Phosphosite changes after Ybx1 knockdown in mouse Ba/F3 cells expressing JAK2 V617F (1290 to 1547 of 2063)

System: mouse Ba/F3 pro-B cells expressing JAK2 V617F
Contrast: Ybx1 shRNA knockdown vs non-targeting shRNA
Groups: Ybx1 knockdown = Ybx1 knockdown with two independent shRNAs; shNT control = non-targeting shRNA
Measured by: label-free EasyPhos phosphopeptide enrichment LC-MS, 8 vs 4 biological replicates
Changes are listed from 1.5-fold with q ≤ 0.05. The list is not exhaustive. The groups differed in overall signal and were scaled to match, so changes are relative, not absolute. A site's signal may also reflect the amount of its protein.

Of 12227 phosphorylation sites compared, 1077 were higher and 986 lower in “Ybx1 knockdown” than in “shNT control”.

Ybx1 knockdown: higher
gene_name,residue,accession,description,fold_change
Brwd3,S1574 and/or S1576,A2AHJ4,Bromodomain and WD repeat-containing protein 3,1.8-fold
Smarca4,S610,Q3TKT4,SWI/SNF-related matrix-associated actin-dependent regulator of chromatin subfamily A member 4,1.8-fold
Csnk1d,S331,Q9DC28,Casein kinase I isoform delta,1.8-fold
Arhgap30,S966,Q640N3,Rho GTPase-activating protein 30,1.8-fold
Bclaf1,S227,Q8K019,Bcl-2-associated transcription factor 1,1.8-fold
Ivns1abp,S336,Q920Q8,Influenza virus NS1A-binding protein homolog,1.8-fold
Gigyf2,S190,Q6Y7W8,GRB10-interacting GYF protein 2,1.8-fold
Add3,S673,Q9QYB5,Gamma-adducin,1.8-fold
Tra2a,S275,Q6PFR5,Transformer-2 protein homolog alpha,1.8-fold
Senp6,S344,Q6P7W0,Sentrin-specific protease 6,1.8-fold
Tra2a,T86,Q6PFR5,Transformer-2 protein homolog alpha,1.8-fold
Spg11,S1948,Q3UHA3,Spatacsin,1.8-fold
Eef1akmt1,S4,Q9CY45,EEF1A lysine methyltransferase 1,1.8-fold
Stmn1,S16,P54227,Stathmin,1.8-fold
Mier3,S114,Q3UHF3,Mesoderm induction early response protein 3,1.8-fold
Rprd2,S949,Q6NXI6,Regulation of nuclear pre-mRNA domain-containing protein 2,1.8-fold
Bclaf1,S752,Q8K019,Bcl-2-associated transcription factor 1,1.8-fold
Mark3,S587,Q03141,MAP/microtubule affinity-regulating kinase 3,1.8-fold
Setd2,S2053 and/or S2055,E9Q5F9,Histone-lysine N-methyltransferase SETD2,1.8-fold
Rbm25,S678,B2RY56,RNA-binding protein 25,1.8-fold
Mastl,S545,Q8C0P0,Serine/threonine-protein kinase greatwall,1.8-fold
Zwilch,S88 and/or S91,Q8R060,Protein zwilch homolog,1.8-fold
Sipa1l1,S1078,Q8C0T5,Signal-induced proliferation-associated 1-like protein 1,1.7-fold
Tpx2,S645,A2APB8,Targeting protein for Xklp2,1.7-fold
Rexo1,S902,Q7TT28,RNA exonuclease 1 homolog,1.7-fold
Srrm2,S1455,Q8BTI8,Serine/arginine repetitive matrix protein 2,1.7-fold
Mki67,S1836,E9PVX6,Proliferation marker protein Ki-67,1.7-fold
Ppm1h,S220,Q3UYC0,Protein phosphatase 1H,1.7-fold
Srrm2,S438,Q8BTI8,Serine/arginine repetitive matrix protein 2,1.7-fold
Nkapd1,S185,E9PUQ3,NKAP domain containing 1,1.7-fold
Rock2,S439,P70336,Rho-associated protein kinase 2,1.7-fold
Luc7l2,S383,Q7TNC4,Putative RNA-binding protein Luc7-like 2,1.7-fold
Phf14,T280,Q9D4H9,PHD finger protein 14,1.7-fold
Jarid2,S449,Q62315,Protein Jumonji,1.7-fold
Lemd2,S509,Q6DVA0,LEM domain-containing protein 2,1.7-fold
Nop53,S329,Q8BK35,Ribosome biogenesis protein NOP53,1.7-fold
Spn,S347,P15702,Leukosialin,1.7-fold
Bcl7b,S134,Q921K9,B-cell CLL/lymphoma 7 protein family member B,1.7-fold
Dlgap5,S66,Q8K4R9,Disks large-associated protein 5,1.7-fold
Brd7,S279,O88665,Bromodomain-containing protein 7,1.7-fold
Esf1,S689,Q3V1V3,ESF1 homolog,1.7-fold
Clspn,T702,Q80YR7,Claspin,1.7-fold
Abl2,S632,Q4JIM5,Tyrosine-protein kinase ABL2,1.7-fold
Iscu,S21,Q9D7P6,Iron-sulfur cluster assembly enzyme ISCU,1.7-fold
Ddx50,S81,Q99MJ9,ATP-dependent RNA helicase DDX50,1.7-fold
Rps6,S240,P62754,Small ribosomal subunit protein eS6,1.7-fold
Rps6,S236,P62754,Small ribosomal subunit protein eS6,1.7-fold
Ccdc88b,S1350,Q4QRL3,Coiled-coil domain-containing protein 88B,1.7-fold
Cdk13,T1058,Q69ZA1,Cyclin-dependent kinase 13,1.7-fold
Rad54l2,S1449 and/or S1450,Q99NG0,Helicase ARIP4,1.7-fold
Srrm1,S391,Q52KI8,Serine/arginine repetitive matrix protein 1,1.7-fold
Dtl,S680,Q3TLR7,Denticleless protein homolog,1.7-fold
Phf14,S283,Q9D4H9,PHD finger protein 14,1.7-fold
Leo1,S206,Q5XJE5,RNA polymerase-associated protein LEO1,1.7-fold
Rrp9,S53,Q91WM3,U3 small nucleolar RNA-interacting protein 2,1.7-fold
Hdac1,S393,O09106,Histone deacetylase 1,1.7-fold
Rasal3,S845,Q8C2K5,RAS protein activator like-3,1.7-fold
Zbed3,S201,Q9D0L1,Zinc finger BED domain-containing protein 3,1.7-fold
Lrch4,S521,Q921G6,Leucine-rich repeat and calponin homology domain-containing protein 4,1.7-fold
Spag9,S332,Q58A65,C-Jun-amino-terminal kinase-interacting protein 4,1.7-fold
Anapc1,S375,P53995,Anaphase-promoting complex subunit 1,1.7-fold
Shank3,S1039,Q4ACU6,SH3 and multiple ankyrin repeat domains protein 3,1.7-fold
Supt16h,S979,Q920B9,FACT complex subunit SPT16,1.7-fold
Mki67,T1175,E9PVX6,Proliferation marker protein Ki-67,1.7-fold
Sipa1l1,S1249,Q8C0T5,Signal-induced proliferation-associated 1-like protein 1,1.7-fold
Arhgap25,S396,Q8BYW1,Rho GTPase-activating protein 25,1.7-fold
Thrap3,S268,Q569Z6,Thyroid hormone receptor-associated protein 3,1.7-fold
Wiz,S1167,O88286,Protein Wiz,1.7-fold
Rasal3,S252,Q8C2K5,RAS protein activator like-3,1.7-fold
Lmnb1,S24,P14733,Lamin-B1,1.7-fold
Rps6,S235,P62754,Small ribosomal subunit protein eS6,1.7-fold
Nemf,S738,Q8CCP0,Ribosome quality control complex subunit NEMF,1.7-fold
Lgalsl,S22,Q8VED9,Galectin-related protein,1.7-fold
Serbp1,S252,Q9CY58,SERPINE1 mRNA-binding protein 1,1.7-fold
Zc2hc1a,S212,Q8BJH1,Zinc finger C2HC domain-containing protein 1A,1.7-fold
Dcaf6,T670 and/or S673,Q9DC22,DDB1- and CUL4-associated factor 6,1.7-fold
Vps4a,S97,Q8VEJ9,Vacuolar protein sorting-associated protein 4A,1.7-fold
Pcyt1b,S319,Q811Q9,Choline-phosphate cytidylyltransferase B,1.7-fold
Elf2,S370,Q9JHC9,ETS-related transcription factor Elf-2,1.7-fold
Gpatch8,S439,A2A6A1,G patch domain-containing protein 8,1.7-fold
Afg2a,T271 and/or S273,Q3UMC0,ATPase family gene 2 protein homolog A,1.7-fold
Dido1,S806,Q8C9B9,Death-inducer obliterator 1,1.7-fold
Usp32,S1363,F8VPZ3,Ubiquitin carboxyl-terminal hydrolase 32,1.7-fold
Xpc,S349,P51612,DNA repair protein complementing XP-C cells homolog,1.7-fold
Arhgef40,S995,Q3UPH7,Rho guanine nucleotide exchange factor 40,1.7-fold
Luc7l2,S384,Q7TNC4,Putative RNA-binding protein Luc7-like 2,1.7-fold
Tsr3,S21,Q5HZH2,18S rRNA aminocarboxypropyltransferase,1.7-fold
Mki67,T1363 and/or S1366,E9PVX6,Proliferation marker protein Ki-67,1.7-fold
Atf7ip,S511,Q7TT18,Activating transcription factor 7-interacting protein 1,1.7-fold
Prpf38b,S291,Q80SY5,Pre-mRNA-splicing factor 38B,1.7-fold
Gys1,T722 and/or S728 and/or S732,Q9Z1E4,"Glycogen [starch] synthase, muscle",1.7-fold
Ercc6l,S859,Q8BHK9,DNA excision repair protein ERCC-6-like,1.7-fold
Mtcl2,S1163,E1U8D0,Microtubule cross-linking factor 2,1.7-fold
Oser1,S82,Q9D722,Oxidative stress-responsive serine-rich protein 1,1.7-fold
Prrc2c,T1238,Q3TLH4,Protein PRRC2C,1.7-fold
Smarcad1,S127,Q04692,SWI/SNF-related matrix-associated actin-dependent regulator of chromatin subfamily A containing DEAD/H box 1,1.7-fold
Scaf1,S691,Q5U4C3,"Splicing factor, arginine/serine-rich 19",1.7-fold
Hdgfl2,S233,Q3UMU9,Hepatoma-derived growth factor-related protein 2,1.7-fold
Naa10,S213 and/or S216,Q9QY36,N-alpha-acetyltransferase 10,1.7-fold
Ccdc88a,T1421,Q5SNZ0,Girdin,1.7-fold
Camsap1,S736,A2AHC3,Calmodulin-regulated spectrin-associated protein 1,1.7-fold
Rabl6,S594,Q5U3K5,Rab-like protein 6,1.7-fold
Ncor1,S2348,Q60974,Nuclear receptor corepressor 1,1.7-fold
Leo1,S278,Q5XJE5,RNA polymerase-associated protein LEO1,1.7-fold
Atn1,S724,O35126,Atrophin-1,1.7-fold
Vrk3,S55,Q8K3G5,Serine/threonine-protein kinase VRK3,1.7-fold
Zdhhc5,S296,Q8VDZ4,Palmitoyltransferase ZDHHC5,1.7-fold
Rabl6,T597,Q5U3K5,Rab-like protein 6,1.7-fold
Irs2,S907,P81122,Insulin receptor substrate 2,1.7-fold
Chd1,S1225,P40201,Chromodomain-helicase-DNA-binding protein 1,1.7-fold
Mre11,S558,Q61216,Double-strand break repair protein MRE11,1.7-fold
Anapc1,S688,P53995,Anaphase-promoting complex subunit 1,1.7-fold
Atf7ip,S700,Q7TT18,Activating transcription factor 7-interacting protein 1,1.7-fold
Map1s,S724,Q8C052,Microtubule-associated protein 1S,1.7-fold
Spag5,S12 and/or S14,Q7TME2,Sperm-associated antigen 5,1.7-fold
Tgs1,S525,Q923W1,Trimethylguanosine synthase,1.7-fold
Glcci1,S99,Q8K3I9,Glucocorticoid-induced transcript 1 protein,1.7-fold
Ncaph,S191,Q8C156,Condensin complex subunit 2,1.7-fold
Ptpn21,S676,Q62136,Protein-tyrosine-phosphatase,1.7-fold
Ccdc86,S225,Q9JJ89,Coiled-coil domain-containing protein 86,1.7-fold
Asf1a,S183,Q9CQE6,Histone chaperone ASF1A,1.7-fold
Ccnk,S329,O88874,Cyclin-K,1.7-fold
Ksr1,T256,Q61097,Kinase suppressor of Ras 1,1.7-fold
Pip5k1b,S445 and/or S448,P70181,Phosphatidylinositol 4-phosphate 5-kinase type-1 beta,1.7-fold
Hjurp,S611,Q6PG16,Holliday junction recognition protein,1.7-fold
Dido1,S802,Q8C9B9,Death-inducer obliterator 1,1.7-fold
Atad2,S924,Q8CDM1,ATPase family AAA domain-containing protein 2,1.7-fold
Cenpc,S297,P49452,Centromere protein C,1.7-fold
Ddx41,S68,Q91VN6,Probable ATP-dependent RNA helicase DDX41,1.7-fold

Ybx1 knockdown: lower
gene_name,site,accession,description,fold_change
Nup88,S518,Q8CEC0,Nuclear pore complex protein Nup88,1.7-fold
Hemgn,S213,Q9ERZ0,Hemogen,1.7-fold
Yeats2,S446,Q3TUF7,YEATS domain-containing protein 2,1.7-fold
Vapa,S164,Q9WV55,Vesicle-associated membrane protein-associated protein A,1.7-fold
Eif5b,S1164,Q05D44,Eukaryotic translation initiation factor 5B,1.7-fold
Acly,S455,Q91V92,ATP-citrate synthase,1.7-fold
Rnf113a1,S6,Q8R3P8,Ring finger protein 113A1,1.7-fold
Ybx1,S163,P62960,Y-box-binding protein 1,1.7-fold
Znf800,S416,Q0VEE6,Zinc finger protein 800,1.7-fold
Plekha7,S609,Q3UIL6,Pleckstrin homology domain-containing family A member 7,1.7-fold
Hnrnpul1,S195,Q8VDM6,Heterogeneous nuclear ribonucleoprotein U-like protein 1,1.7-fold
Uhrf2,S668,Q7TMI3,E3 ubiquitin-protein ligase UHRF2,1.7-fold
Kif20b,S1694,Q80WE4,Kinesin-like protein KIF20B,1.7-fold
Kmt2a,S277,P55200,Histone-lysine N-methyltransferase 2A,1.7-fold
Myo18a,S2016,Q9JMH9,Unconventional myosin-XVIIIa,1.7-fold
Apc,S1557,Q61315,Adenomatous polyposis coli protein,1.7-fold
Ddx19b,S86,Q8R3C7,ATP-dependent RNA helicase DDX19A,1.7-fold
Nup153,S3,E9Q3G8,Nuclear pore complex protein Nup153,1.7-fold
Clasp2,S531,Q8BRT1,CLIP-associating protein 2,1.7-fold
Mdm4,S341,O35618,Protein Mdm4,1.7-fold
Tacc3,S71,Q9JJ11,Transforming acidic coiled-coil-containing protein 3,1.7-fold
Atxn2l,T505,Q7TQH0,Ataxin-2-like protein,1.7-fold
Pcyt1a,S331,P49586,Choline-phosphate cytidylyltransferase A,1.7-fold
Cwc27,S250,Q3TKY6,Spliceosome-associated protein CWC27 homolog,1.7-fold
Etfa,S140,Q99LC5,"Electron transfer flavoprotein subunit alpha, mitochondrial",1.7-fold
Nelfe,S51,P19426,Negative elongation factor E,1.7-fold
Ralgapa2,S765,A3KGS3,Ral GTPase-activating protein subunit alpha-2,1.7-fold
Fosl2,S120,P47930,Fos-related antigen 2,1.7-fold
Ints1,S307,Q6P4S8,Integrator complex subunit 1,1.7-fold
Cebpe,S181,Q6PZD9,CCAAT/enhancer-binding protein epsilon,1.7-fold
Plec,S1443,Q9QXS1,Plectin,1.7-fold
Mtcl2,S1251,E1U8D0,Microtubule cross-linking factor 2,1.7-fold
Med1,S1158,Q925J9,Mediator of RNA polymerase II transcription subunit 1,1.7-fold
Hjurp,S567,Q6PG16,Holliday junction recognition protein,1.7-fold
Atxn1l,S359,P0C7T6,Ataxin-1-like,1.7-fold
Tpr,T2205,F6ZDS4,Nucleoprotein TPR,1.7-fold
Prkar1a,S77,Q9DBC7,cAMP-dependent protein kinase type I-alpha regulatory subunit,1.7-fold
Hirip3,S163,Q8BLH7,HIRA-interacting protein 3,1.7-fold
Tbc1d10b,T136,Q8BHL3,TBC1 domain family member 10B,1.7-fold
Ncor1,S1333,Q60974,Nuclear receptor corepressor 1,1.7-fold
Brca1,T1199,P48754,Breast cancer type 1 susceptibility protein homolog,1.7-fold
Nbeal2,S2727,Q6ZQA0,Neurobeachin-like protein 2,1.7-fold
Srrm2,S2351,Q8BTI8,Serine/arginine repetitive matrix protein 2,1.7-fold
Ccdc120,S357,A2AEV7,Coiled-coil domain-containing protein 120,1.7-fold
Hirip3,T167,Q8BLH7,HIRA-interacting protein 3,1.7-fold
Emg1,S2,O35130,Ribosomal RNA small subunit methyltransferase NEP1,1.7-fold
Dact3,S409,Q0PHV7,Dapper homolog 3,1.7-fold
Stmn1,S63,P54227,Stathmin,1.7-fold
Fam111a,S59,Q9D2L9,Serine protease FAM111A,1.7-fold
Tjp2,S239,Q9Z0U1,Tight junction protein 2,1.7-fold
Bltp1,S1252,A2AAE1,Bridge-like lipid transfer protein family member 1,1.7-fold
Upf3b,S453,Q3ULL6,UPF3 regulator of nonsense transcripts homolog B (yeast),1.7-fold
Svil,S960,Q8K4L3,Supervillin,1.7-fold
Nktr,S243,P30415,NK-tumor recognition protein,1.7-fold
Atg2b,S1741,Q80XK6,Autophagy-related protein 2 homolog B,1.7-fold
Tprn,S184,A2AI08,Taperin,1.7-fold
Ptpn12,S673,P35831,Tyrosine-protein phosphatase non-receptor type 12,1.7-fold
Clasp2,S319,Q8BRT1,CLIP-associating protein 2,1.7-fold
Hmox2,S2 and/or S3,O70252,Heme oxygenase 2,1.7-fold
Jund,S100,P15066,Transcription factor JunD,1.7-fold
Atrip,S224,Q8BMG1,ATR-interacting protein,1.7-fold
Svil,S869,Q8K4L3,Supervillin,1.7-fold
Pds5a,S1300,Q6A026,Sister chromatid cohesion protein PDS5 homolog A,1.7-fold
Pip5k1c,S555,O70161,Phosphatidylinositol 4-phosphate 5-kinase type-1 gamma,1.7-fold
Spice1,T236,Q8C804,Spindle and centriole-associated protein 1,1.7-fold
Abca2,T2411 and/or S2418,P41234,ATP-binding cassette sub-family A member 2,1.7-fold
Slc16a6,S322,B1AT66,Monocarboxylate transporter 7,1.7-fold
Mthfd1,S549,Q922D8,"C-1-tetrahydrofolate synthase, cytoplasmic",1.7-fold
Map4,S901,P27546,Microtubule-associated protein 4,1.7-fold
Gab2,S402,Q9Z1S8,GRB2-associated-binding protein 2,1.7-fold
Epor,T447,P14753,Erythropoietin receptor,1.7-fold
Rnmt,S64,Q9D0L8,mRNA cap guanine-N(7) methyltransferase,1.7-fold
Sema4c,S761 and/or S773,Q64151,Semaphorin-4C,1.7-fold
Nfatc3,S366,P97305,"Nuclear factor of activated T-cells, cytoplasmic 3",1.7-fold
Tnk2,Y842,O54967,Activated CDC42 kinase 1,1.7-fold
Parn,S556,Q8VDG3,Poly(A)-specific ribonuclease PARN,1.7-fold
Cdk5rap2,S1816,Q8K389,CDK5 regulatory subunit-associated protein 2,1.7-fold
Ccp110,S593,Q7TSH4,Centriolar coiled-coil protein of 110 kDa,1.7-fold
Bbx,S159,Q8VBW5,HMG box transcription factor BBX,1.7-fold
Ttc7a,S697,Q8BGB2,Tetratricopeptide repeat protein 7A,1.7-fold
Smarcc1,T397,P97496,SWI/SNF complex subunit SMARCC1,1.7-fold
Irf2bp2,S226,E9Q1P8,Interferon regulatory factor 2-binding protein 2,1.7-fold
Srrm2,S1269,Q8BTI8,Serine/arginine repetitive matrix protein 2,1.7-fold
Stim1,S575,P70302,Stromal interaction molecule 1,1.7-fold
Rcsd1,S380,Q3UZA1,CapZ-interacting protein,1.7-fold
Gnl3,S468,Q8CI11,Guanine nucleotide-binding protein-like 3,1.7-fold
Sltm,S999,Q8CH25,SAFB-like transcription modulator,1.7-fold
Tp53bp1,S368,P70399,TP53-binding protein 1,1.7-fold
Slc39a6,S488,Q8C145,Zinc transporter ZIP6,1.7-fold
Rad50,S237,P70388,DNA repair protein RAD50,1.7-fold
Rbmxl1,S88,Q91VM5,"RNA binding motif protein, X-linked-like-1",1.7-fold
Mbip,S22,Q99LQ1,MAP3K12-binding inhibitory protein 1,1.7-fold
Rgs12,S171,Q8CGE9,Regulator of G-protein signaling 12,1.7-fold
Zc3h13,S1256,E9Q784,Zinc finger CCCH domain-containing protein 13,1.7-fold
Hmgcs1,S516,Q8JZK9,"Hydroxymethylglutaryl-CoA synthase, cytoplasmic",1.7-fold
Slc35c2,S332,Q8VCX2,Solute carrier family 35 member C2,1.7-fold
Mindy1,S103,Q76LS9,Ubiquitin carboxyl-terminal hydrolase MINDY-1,1.7-fold
Hnrnpl,S98,Q8R081,Heterogeneous nuclear ribonucleoprotein L,1.7-fold
Plekhm1,S491,Q7TSI1,Pleckstrin homology domain-containing family M member 1,1.7-fold
Fignl1,S374,Q8BPY9,Fidgetin-like protein 1,1.7-fold
Atg2b,S1581,Q80XK6,Autophagy-related protein 2 homolog B,1.7-fold
Mdc1,T782,Q5PSV9,Mediator of DNA damage checkpoint protein 1,1.7-fold
Znf131,S231,Q8K3J5,Zinc finger protein 131,1.7-fold
Pkm,S127,P52480,Pyruvate kinase PKM,1.7-fold
Myb,S528,P06876,Transcriptional activator Myb,1.7-fold
Hmg20a,S104,Q9DC33,High mobility group protein 20A,1.7-fold
Tk1,S13,P04184,"Thymidine kinase, cytosolic",1.7-fold
Srsf9,S190,Q9D0B0,Serine/arginine-rich splicing factor 9,1.7-fold
Hltf,S21,Q6PCN7,Helicase-like transcription factor,1.6-fold
Osbpl3,S250,Q9DBS9,Oxysterol-binding protein,1.6-fold
Hps5,S509,P59438,BLOC-2 complex member HPS5,1.6-fold
Smarcc2,S347,Q6PDG5,SWI/SNF complex subunit SMARCC2,1.6-fold
Zc3h13,S198,E9Q784,Zinc finger CCCH domain-containing protein 13,1.6-fold
Kif1b,S1454,Q60575,Kinesin-like protein KIF1B,1.6-fold
Usp24,S2558,B1AY13,Ubiquitin carboxyl-terminal hydrolase 24,1.6-fold
Ncapd2,S1320,Q8K2Z4,Condensin complex subunit 1,1.6-fold
Nelfe,S115,P19426,Negative elongation factor E,1.6-fold
Elac2,S191,Q80Y81,Zinc phosphodiesterase ELAC protein 2,1.6-fold
Dcp1a,S335 and/or S339,Q91YD3,mRNA-decapping enzyme 1A,1.6-fold
Phf20,S159,Q8BLG0,PHD finger protein 20,1.6-fold
Gch1,S24,Q05915,GTP cyclohydrolase 1,1.6-fold
Rps6ka1,S352,P18653,Ribosomal protein S6 kinase alpha-1,1.6-fold
Mycbp2,S2943,Q7TPH6,E3 ubiquitin-protein ligase MYCBP2,1.6-fold
Brca2,S231,P97929,Breast cancer type 2 susceptibility protein homolog,1.6-fold
Il16,S930,O54824,Pro-interleukin-16,1.6-fold
Aarsd1,S409,Q3THG9,Alanyl-tRNA editing protein Aarsd1,1.6-fold
Lpxn,S54,Q99N69,Leupaxin,1.6-fold
Rpl24,S64,Q8BP67,Large ribosomal subunit protein eL24,1.6-fold
Slc39a10,S593,Q6P5F6,Zinc transporter ZIP10,1.6-fold